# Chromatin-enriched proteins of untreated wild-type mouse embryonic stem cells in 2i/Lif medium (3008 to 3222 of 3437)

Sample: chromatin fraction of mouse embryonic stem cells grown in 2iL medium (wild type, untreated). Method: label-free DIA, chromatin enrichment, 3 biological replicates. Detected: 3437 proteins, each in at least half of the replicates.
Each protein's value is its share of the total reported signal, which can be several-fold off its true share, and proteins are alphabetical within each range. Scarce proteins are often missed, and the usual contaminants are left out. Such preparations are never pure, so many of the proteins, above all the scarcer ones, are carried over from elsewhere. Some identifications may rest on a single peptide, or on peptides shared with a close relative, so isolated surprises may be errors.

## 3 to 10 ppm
- RIKEN cDNA 2410002F23 gene (2410002F23Rik) [A0A087WSJ7]
- Alanyl-tRNA editing protein Aarsd1 (Aarsd1) [Q3THG9]; known location: cytoplasm
- ATP-binding cassette sub-family C member 4 (Abcc4) [E9Q236]; known location: basolateral cell membrane and apical cell membrane
- Lysophosphatidic acid phosphatase type 6 (Acp6) [Q8BP40]; known location: mitochondrion
- AMMECR1-like protein (Ammecr1l) [Q8JZZ6]
- AP-3 complex subunit delta-1 (Ap3d1) [O54774]; known location: cytoplasm and Golgi
- ADP-ribosylation factor 5 (Arf5) [P84084]; known location: Golgi and cytoplasm
- Arginase-1 (Arg1) [Q61176]; known location: cytoplasm and cytoplasmic granule
- Rho GTPase-activating protein 1 (Arhgap1) [Q5FWK3]; known location: cytoplasm
- Rho GTPase-activating protein 17 (Arhgap17) [Q3UIA2]; known location: membrane and cytoplasm
- AT-rich interactive domain-containing protein 4B (Arid4b) [A2CG63]; known location: nucleus
- Armadillo repeat-containing protein 8 (Armc8) [Q9DBR3]; known location: nucleus and cytoplasm
- Activating signal cointegrator 1 complex subunit 2 (Ascc2) [Q91WR3]; known location: nucleus
- Histone chaperone ASF1B (Asf1b) [Q9DAP7]; known location: nucleus and cytoplasm
- Cyclic AMP-dependent transcription factor ATF-4 (Atf4) [Q06507]; known location: nucleus and cytoplasm
- Autophagy-related protein 2 homolog A (Atg2a) [Q6P4T0]; known location: preautophagosomal structure membrane and lipid droplet
- BAG family molecular chaperone regulator 2 (Bag2) [Q91YN9]
- BCAS3 microtubule associated cell migration factor (Bcas3) [Q8CCN5]; known location: nucleus and cytoplasm
- BEN domain-containing protein 4 (Bend4) [P86174]
- Basigin (Bsg) [P18572]; known location: cell membrane and photoreceptor inner segment
- Mitotic checkpoint serine/threonine-protein kinase BUB1 beta (Bub1b) [Q9Z1S0]; known location: cytoplasm and nucleus
- Caspase activity and apoptosis inhibitor 1 (Caap1) [Q8VDY9]
- Calpain-7 (Capn7) [Q9R1S8]; known location: nucleus
- Voltage-dependent calcium channel beta subunit-associated regulatory protein (Cbarp) [Q66L44]; known location: cytoplasmic vesicle and secretory vesicle
- 3-oxoacyl-[acyl-carrier-protein] reductase (Cbr4) [Q91VT4]; known location: mitochondrion
- Vacuolar fusion protein CCZ1 homolog (Ccz1) [Q8C1Y8]; known location: lysosome
- Centrosomal protein of 78 kDa (Cep78) [Q6IRU7]; known location: cytoplasm and cytoskeleton
- Chromatin accessibility complex protein 1 (Chrac1) [Q9JKP8]; known location: nucleus
- CBY1-interacting BAR domain-containing protein 1 (Cibar1) [Q8BP22]; known location: cytoplasm and cytoskeleton
- Clathrin interactor 1 (Clint1) [Q99KN9]; known location: cytoplasm and perinuclear region
- Mitochondrial disaggregase (Clpb) [Q60649]; known location: mitochondrion
- Collagen alpha-1(XX) chain (Col20a1) [Q923P0]; known location: secreted and extracellular space
- COMM domain-containing protein 10 (Commd10) [Q8JZY2]; known location: cytoplasm and nucleus
- COP9 signalosome complex subunit 3 (Cops3) [O88543]; known location: cytoplasm and nucleus
- Copine-3 (Cpne3) [Q8BT60]; known location: nucleus and cytoplasm
- CREB/ATF bZIP transcription factor (Crebzf) [Q91ZR3]; known location: nucleus
- Quinone oxidoreductase-like protein 1 (Cryzl1) [Q921W4]; known location: early endosome
- Casein kinase I isoform gamma-1 (Csnk1g1) [Q8BTH8]; known location: cytoplasm
- Cytoplasmic tRNA 2-thiolation protein 2 (Ctu2) [Q3U308]; known location: cytoplasm
- Cullin-1 (Cul1) [Q9WTX6]
- CWF19-like protein 1 (Cwf19l1) [Q8CI33]
- Cytochrome b5 type B (Cyb5b) [Q9CQX2]; known location: mitochondrion
- DDB1- and CUL4-associated factor 7 (Dcaf7) [P61963]; known location: cytoplasm and nucleus
- Putative hydrolase DDAH2 (Ddah2) [Q99LD8]; known location: cytoplasm and mitochondrion
- RNA helicase (Ddx19b) [Q8BZY3]
- ATP-dependent RNA helicase DDX55 (Ddx55) [Q6ZPL9]; known location: nucleus and nucleoplasm
- Death effector domain-containing protein (Dedd) [Q9Z1L3]; known location: cytoplasm and nucleus
- Disks large-associated protein 5 (Dlgap5) [Q8K4R9]; known location: nucleus and cytoplasm
- Dynamin-1-like protein (Dnm1l) [Q8K1M6]; known location: cytoplasm and cytosol
- Zinc finger protein neuro-d4 (Dpf1) [Q9QX66]; known location: cytoplasm and nucleus
- Eukaryotic translation initiation factor 1A, X-chromosomal (Eif1ax) [Q8BMJ3]; known location: cytoplasm
- Eukaryotic translation initiation factor 3 subunit M (Eif3m) [Q99JX4]; known location: cytoplasm
- Zinc phosphodiesterase ELAC protein 2 (Elac2) [Q80Y81]; known location: mitochondrion and nucleus
- Protein 4.1 (Epb41) [P48193]; known location: nucleus and cytoplasm
- ERO1-like protein alpha (Ero1a) [Q8R180]; known location: endoplasmic reticulum and Golgi
- Exocyst complex component 4 (Exoc4) [O35382]; known location: midbody and midbody ring
- Acyl-CoA (8-3)-desaturase (Fads1) [Q920L1]; known location: endoplasmic reticulum and mitochondrion
- Protein FAM168A (Fam168a) [Q8BGZ2]
- Fatty acyl-CoA reductase 1 (Far1) [Q922J9]; known location: peroxisome
- FYVE, RhoGEF and PH domain-containing protein 1 (Fgd1) [P52734]; known location: cytoplasm and cell projection
- FIGNL1-interacting regulator of recombination and mitosis (Firrm) [Q3TQQ9]; known location: chromosome and centromere
- Fragile X messenger ribonucleoprotein 1 (Fmr1) [P35922]; known location: cytoplasm and cytoplasmic ribonucleoprotein granule
- UDP-glucose 4-epimerase (Gale) [Q8R059]
- GAS2-like protein 3 (Gas2l3) [Q3UWW6]; known location: cytoplasm and cytoskeleton
- Glutaryl-CoA dehydrogenase, mitochondrial (Gcdh) [Q60759]; known location: mitochondrion
- GRB10-interacting GYF protein 2 (Gigyf2) [Q6Y7W8]
- Zinc finger protein GLI2 (Gli2) [Q0VGT2]; known location: nucleus and cytoplasm
- Glyoxalase domain-containing protein 4 (Glod4) [Q9CPV4]; known location: mitochondrion
- Predicted gene 14401 (Gm14401) [A2ARV7]
- Glycerol-3-phosphate acyltransferase 1, mitochondrial (Gpam) [Q61586]; known location: mitochondrion
- G patch domain and ankyrin repeat-containing protein 1 (Gpank1) [Q61858]
- GTP-binding protein 8 (Gtpbp8) [Q9CY28]
- GDNF-inducible zinc finger protein 1 (Gzf1) [Q4VBD9]; known location: nucleus and cytoplasm
- Histone H1t (H1-6) [Q07133]; known location: nucleus and chromosome
- Huntingtin-associated protein 1 (Hap1) [O35668]; known location: cytoplasm and presynapse
- Histidine--tRNA ligase, cytoplasmic (Hars1) [Q61035]; known location: cytoplasm
- HAUS augmin-like complex subunit 1 (Haus1) [Q8BHX1]; known location: cytoplasm and cytoskeleton
- E3 ubiquitin-protein ligase HECTD1 (Hectd1) [Q69ZR2]
- Homeobox protein Hox-B13 (Hoxb13) [P70321]; known location: nucleus
- HSPB1-associated protein 1 (Hspbap1) [Q8BK58]; known location: cytoplasm
- Cation-independent mannose-6-phosphate receptor (Igf2r) [Q07113]; known location: Golgi and endosome membrane
- Importin-8 (Ipo8) [Q7TMY7]; known location: cytoplasm and nucleus
- Importin-9 (Ipo9) [Q91YE6]; known location: cytoplasm and nucleus
- Lysine-specific demethylase 7A (Kdm7a) [Q3UWM4]; known location: nucleus
- Kelch-like protein 26 (Klhl26) [Q8BGY4]
- LIM and senescent cell antigen-like-containing domain protein 1 (Lims1) [Q99JW4]; known location: cell junction and focal adhesion
- Protein lin-7 homolog C (Lin7c) [O88952]; known location: cell membrane and basolateral cell membrane
- Lon protease homolog 2, peroxisomal (Lonp2) [Q9DBN5]; known location: peroxisome
- Ligand-dependent nuclear receptor-interacting factor 1 (Lrif1) [Q8CDD9]; known location: chromosome and nucleus
- Leucine-rich repeat-containing protein 47 (Lrrc47) [Q505F5]
- Leucine-rich repeat flightless-interacting protein 2 (Lrrfip2) [A0A0G2JEP4]
- Protein LTV1 homolog (Ltv1) [Q6NSQ7]
- E3 ubiquitin-protein transferase MAEA (Maea) [Q4VC33]; known location: cytoplasm and nucleus
- Mitogen-activated protein kinase 1 (Mapk1) [P63085]; known location: cytoplasm and cytoskeleton
- Meiosis regulator and mRNA stability factor 1 (Marf1) [Q8BJ34]; known location: peroxisome
- Mediator of RNA polymerase II transcription subunit 12 (Med12) [A2AGH6]; known location: nucleus
- Protein AF-9 (Mllt3) [A2AM29]; known location: nucleus and chromosome
- Methylmalonyl-CoA mutase, mitochondrial (Mmut) [P16332]; known location: mitochondrion and cytoplasm
- Melanoregulin (Mreg) [Q6NVG5]; known location: apical cell membrane and melanosome membrane
- rRNA methyltransferase 1, mitochondrial (Mrm1) [Q99J25]; known location: mitochondrion
- Large ribosomal subunit protein bL27m (Mrpl27) [Q99N92]; known location: mitochondrion
- Large ribosomal subunit protein mL45 (Mrpl45) [Q9D0Q7]; known location: mitochondrion
- Small ribosomal subunit protein uS17m (Mrps17) [Q9CQE3]; known location: mitochondrion
- Unconventional myosin-Id (Myo1d) [Q5SYD0]; known location: cytoplasm and perikaryon
- Myoferlin (Myof) [Q69ZN7]; known location: cell membrane and nucleus
- N-alpha-acetyltransferase 25, NatB auxiliary subunit (Naa25) [Q8BWZ3]; known location: cytoplasm
- SOSS complex subunit B2 (Nabp1/Nabp2) [Q8BGW5]; known location: nucleus
- Nuclear apoptosis-inducing factor 1 (Naif1) [Q6PFD7]; known location: nucleus
- Nck-associated protein 1 (Nckap1) [P28660]; known location: cell membrane and cell projection
- NADH dehydrogenase [ubiquinone] 1 alpha subcomplex subunit 10, mitochondrial (Ndufa10) [Q99LC3]; known location: mitochondrion
- NADH dehydrogenase [ubiquinone] iron-sulfur protein 3, mitochondrial (Ndufs3) [Q9DCT2]; known location: mitochondrion
- E3 ubiquitin-protein ligase NEDD4-like (Nedd4l) [Q8CFI0]; known location: cytoplasm and Golgi
- Negative elongation factor B (Nelfb) [Q8C4Y3]; known location: nucleus
- Negative elongation factor E (Nelfe) [P19426]; known location: nucleus and chromosome
- Nuclear factor erythroid 2-related factor 2 (Nfe2l2) [Q60795]; known location: cytoplasm and cytosol
- Nuclear factor 1 B-type (Nfib) [P97863]; known location: nucleus
- Nuclear factor 1 X-type (Nfix) [P70257]; known location: nucleus
- NF-kappa-B inhibitor-interacting Ras-like protein 2 (Nkiras2) [Q9CR56]; known location: cytoplasm
- NK-tumor recognition protein (Nktr) [P30415]; known location: cell membrane
- Nucleoside diphosphate kinase 3 (Nme3) [Q9WV85]; known location: mitochondrion and cytoplasm
- Nostrin (Nostrin) [Q6WKZ7]; known location: cell membrane and cytoplasmic vesicle
- RNA-binding protein Nova-2 (Nova2) [A0A1W2P872]; known location: nucleus
- Nuclear receptor-interacting protein 1 (Nrip1) [Q8CBD1]; known location: nucleus
- ADP-sugar pyrophosphatase (Nudt5) [Q9JKX6]; known location: nucleus
- Opioid growth factor receptor (Ogfr) [Q99PG2]; known location: cytoplasm and nucleus
- Programmed cell death 6-interacting protein (Pdcd6ip) [Q9WU78]; known location: cytoplasm and cytosol
- Phosphorylated adapter RNA export protein (Phax) [Q9JJT9]; known location: nucleus and nucleoplasm
- Phosphatidylinositol 4-kinase alpha (Pi4ka) [E9Q3L2]; known location: cytoplasm and cell membrane
- E3 SUMO-protein ligase PIAS2 (Pias2) [Q8C5D8]; known location: nucleus and pml body
- Phospholipase A-2-activating protein (Plaa) [P27612]; known location: nucleus and cytoplasm
- Polyribonucleotide nucleotidyltransferase 1, mitochondrial (Pnpt1) [Q8K1R3]; known location: cytoplasm and mitochondrion
- Protein O-glucosyltransferase 1 (Poglut1) [Q8BYB9]; known location: endoplasmic reticulum
- DNA polymerase delta subunit 2 (Pold2) [O35654]; known location: nucleus
- DNA-directed RNA polymerase II subunit RPB4 (Polr2d) [Q9D7M8]; known location: nucleus
- DNA-directed RNA polymerase III subunit RPC8 (Polr3h) [Q9D2C6]; known location: nucleus
- Protein phosphatase 1 regulatory subunit 12C (Ppp1r12c) [Q3UMT1]; known location: cytoplasm and cytoskeleton
- Serine/threonine-protein phosphatase 2A 55 kDa regulatory subunit B delta isoform (Ppp2r2d) [Q925E7]; known location: cytoplasm
- Serine/threonine-protein phosphatase 4 catalytic subunit (Ppp4c) [P97470]; known location: cytoplasm and nucleus
- Serine/threonine-protein phosphatase 6 regulatory subunit 3 (Ppp6r3) [Q922D4]; known location: cytoplasm and nucleus
- DNA primase small subunit (Prim1) [P20664]
- Phosphoribosyl pyrophosphate synthase-associated protein 2 (Prpsap2) [Q8R574]
- Proteasome subunit beta type-5 (Psmb5) [O55234]; known location: cytoplasm and nucleus
- 26S proteasome non-ATPase regulatory subunit 4 (Psmd4) [O35226]
- 26S proteasome non-ATPase regulatory subunit 5 (Psmd5) [Q8BJY1]
- Tyrosine-protein phosphatase non-receptor type 2 (Ptpn2) [Q06180]; known location: endoplasmic reticulum and nucleus
- DNA repair and recombination protein RAD54B (Rad54b) [Q6PFE3]; known location: nucleus
- Helicase ARIP4 (Rad54l2) [Q99NG0]; known location: nucleus
- Ras-related protein Ral-A (Rala/Ralb) [P63321]; known location: cell membrane and cleavage furrow
- RNA-binding motif, single-stranded-interacting protein 2 (Rbms2) [Q8VC70]; known location: nucleus
- Reticulocalbin-2 (Rcn2) [Q8BP92]; known location: endoplasmic reticulum
- ATP-dependent DNA helicase Q5 (Recql5) [Q8VID5]; known location: nucleus and nucleoplasm
- DNA-binding protein RFX7 (Rfx7) [F8VPJ6]; known location: nucleus
- Mitochondrial Rho GTPase 2 (Rhot2) [Q8JZN7]; known location: mitochondrion
- E3 ubiquitin-protein ligase RING1 (Ring1) [O35730]; known location: nucleus
- RecQ-mediated genome instability protein 1 (Rmi1) [Q9D4G9]; known location: nucleus
- E3 ubiquitin-protein ligase BRE1B (Rnf40) [Q3U319]; known location: nucleus
- RNA-binding protein Ro60 (RO60) [O08848]; known location: cytoplasm
- Rho-associated protein kinase 1 (Rock1) [P70335]; known location: cytoplasm and cytoskeleton
- Regulatory-associated protein of mTOR (Rptor) [Q8K4Q0]; known location: cytoplasm and lysosome
- Pseudouridylate synthase RPUSD4, mitochondrial (Rpusd4) [Q9CWX4]; known location: mitochondrion and nucleus
- Ras-related GTP-binding protein B (Rragb/Rraga) [Q6NTA4]; known location: cytoplasm and lysosome
- Ribosome-binding protein 1 (Rrbp1) [Q99PL5]; known location: endoplasmic reticulum
- RNA transcription, translation and transport factor protein (RTRAF) [Q9CQE8]; known location: nucleus and cytoplasm
- SUMO-activating enzyme subunit 1 (Sae1) [Q9R1T2]; known location: nucleus
- Endophilin-A2 (Sh3gl1) [Q62419]; known location: cytoplasm and early endosome membrane
- Solute carrier family 25 member 33 (Slc25a33) [Q3TZX3]; known location: mitochondrion
- Structure-specific endonuclease subunit SLX4 (Slx4) [Q6P1D7]; known location: nucleus
- Protein-lysine N-trimethyltransferase SMYD5 (Smyd5) [Q3TYX3]; known location: cytoplasm
- snRNA-activating protein complex subunit 1 (Snapc1) [Q8K0S9]; known location: nucleus
- Sorting nexin-4 (Snx4) [Q91YJ2]; known location: early endosome and early endosome membrane
- Spermatogenesis- and oogenesis-specific basic helix-loop-helix-containing protein 2 (Sohlh2) [Q9D489]; known location: nucleus and cytoplasm
- SLIT-ROBO Rho GTPase-activating protein 2 (Srgap2) [Q91Z67]; known location: cell membrane and cell projection
- Single-stranded DNA-binding protein 3 (Ssbp3) [Q9D032]; known location: nucleus
- TGF-beta-activated kinase 1 and MAP3K7-binding protein 1 (Tab1) [Q8CF89]; known location: cytoplasm and cytosol
- TATA-box binding protein associated factor 4 (Taf4) [A0A2I3BPN6]
- Protein TALPID3 (Talpid3) [E9PV87]; known location: cytoplasm and cytoskeleton
- Tubulin-specific chaperone D (Tbcd) [Q8BYA0]; known location: cell junction and tight junction
- Serine/threonine-protein kinase TBK1 (Tbk1) [Q9WUN2]; known location: cytoplasm
- Transcription factor 15 (Tcf15) [Q60756]; known location: nucleus
- Testis-expressed protein 19.1 (Tex19.1) [Q99MV2]; known location: cytoplasm
- Thymocyte nuclear protein 1 (Thyn1) [Q91YJ3]; known location: nucleus
- Transmembrane emp24 domain-containing protein 10 (Tmed10) [Q9D1D4]; known location: endoplasmic reticulum and Golgi
- BTB/POZ domain-containing adapter for CUL3-mediated RhoA degradation protein 2 (Tnfaip1) [O70479]; known location: cytoplasm and nucleus
- Trinucleotide repeat-containing gene 18 protein (Tnrc18) [Q80WC3]
- Tonsoku-like protein (Tonsl) [Q6NZL6]; known location: nucleus and chromosome
- E3 ubiquitin-protein ligase TRIM13 (Trim13) [Q9CYB0]; known location: endoplasmic reticulum
- tRNA methyltransferase 10 homolog C (Trmt10c) [Q3UFY8]; known location: mitochondrion
- Tubulin beta-3 chain (Tubb3) [Q9ERD7]; known location: cytoplasm and cytoskeleton
- Terminal uridylyltransferase 4 (Tut4) [B2RX14]; known location: nucleus and cytoplasm
- Twinkle mtDNA helicase (Twnk) [Q8CIW5]; known location: mitochondrion
- Thioredoxin-like protein 4A (Txnl4a) [P83877]; known location: nucleus
- Thymidylate synthase (Tyms) [P07607]; known location: nucleus and cytoplasm
- Uveal autoantigen with coiled-coil domains and ankyrin repeats (Uaca) [Q8CGB3]; known location: nucleus and cytoplasm
- Uridine-cytidine kinase 2 (Uck2) [Q99PM9]
- Ubiquinol-cytochrome c reductase complex assembly factor 5 (Uqcc5) [Q8C1Q6]; known location: mitochondrion
- Vacuolar protein-sorting-associated protein 25 (Vps25) [Q9CQ80]; known location: cytoplasm and endosome membrane
- Vacuolar protein-sorting-associated protein 36 (Vps36) [Q91XD6]; known location: cytoplasm and endosome
- WW domain-containing adapter protein with coiled-coil (Wac) [Q924H7]; known location: nucleus
- WASH complex subunit 5 (Washc5) [Q8C2E7]; known location: cytoplasm and cytosol
- WD repeat-containing protein 37 (Wdr37) [Q8CBE3]; known location: cytoplasm and nucleus
- WD repeat-containing protein 48 (Wdr48) [Q8BH57]; known location: nucleus and cytoplasm
- tRNA (34-2'-O)-methyltransferase regulator WDR6 (Wdr6) [Q99ME2]; known location: cytoplasm
- Winged helix repair factor 1 (Whr1) [Q9JHN8]; known location: nucleus
- WD repeat-containing protein WRAP73 (Wrap73) [Q9JM98]; known location: cytoplasm and cytoskeleton
- X-box-binding protein 1 (Xbp1) [O35426]; known location: endoplasmic reticulum and nucleus
- X-linked lymphocyte-regulated 5C (Xlr5c) [A2AIE6]
- 3'-5' RNA helicase YTHDC2 (Ythdc2) [B2RR83]; known location: cytoplasm and perinuclear region
- Zinc finger, C3H1-type containing (Zfc3h1) [B2RT41]
- Zinc finger protein 638 (Zfp638) [A0A0N4SV80]
- Zinc finger matrin-type protein 2 (Zmat2) [Q9CPW7]; known location: nucleus
- Zinc finger MIZ domain-containing protein 1 (Zmiz1/Zmiz2) [Q6P1E1]; known location: nucleus and nucleoplasm
- Zinc finger protein 18 (Znf18) [Q810A1]; known location: nucleus
- Zinc finger protein 569 (Znf569) [Q80W31]; known location: nucleus
- Zinc finger protein 668 (Znf668) [Q8K2R5]; known location: nucleus
- Centromere/kinetochore protein zw10 homolog (Zw10) [O54692]; known location: cytoplasm and endoplasmic reticulum